Title: Pdap1 28 kDa heat-and acid-stable phosphoprotein in Cricetulus griseus [G3I388]

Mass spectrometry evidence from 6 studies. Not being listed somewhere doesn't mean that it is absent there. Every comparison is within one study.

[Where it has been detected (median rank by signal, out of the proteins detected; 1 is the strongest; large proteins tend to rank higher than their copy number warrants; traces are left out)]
- CHO-K1 cells: rank 400 of 3000 (5 studies, 120 to 1700)
- CHO cells: rank 310 of 1100 (1 study)
- CHO-K1GS cells: rank 770 of 4700 (1 study)

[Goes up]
- CHO DP-12 cells in fed-batch suspension culture, day 8; concentrated feed (hyperosmolality) vs control medium addition, day 8: 1.6-fold (n=4)

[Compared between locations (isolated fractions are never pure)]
- Cricetulus griseus CHO-K1 cells; small extracellular vesicles vs soluble host cell protein, late death phase: quantified only in HCP late death (n=2)